# PF3D7_0218200, SUZ domain-containing protein, putative, Plasmodium falciparum

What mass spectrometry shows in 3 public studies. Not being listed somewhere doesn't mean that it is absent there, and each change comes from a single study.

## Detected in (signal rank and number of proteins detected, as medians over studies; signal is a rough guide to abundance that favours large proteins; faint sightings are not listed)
- gametocytes	rank 1300 of 4300 (1 study)
- cultured cells	rank 1400 of 3800 (2 studies, 1200 to 1600)
- asexual blood stage (Plasmodium falciparum with Homo sapiens)	rank 2300 of 5900 (1 study)

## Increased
- GID1 knockout vs wild type, in Plasmodium falciparum parasites in cultured human red blood cells, whole cell lysate: 1.6-fold (n=5)
- GID2 knockout vs wild type, in Plasmodium falciparum parasites in cultured human red blood cells, whole cell lysate: 1.8-fold (n=5)

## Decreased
- GD1 knockout vs wild type, day 5, in Plasmodium falciparum gametocytes in cultured human red blood cells: 2-fold (n=5)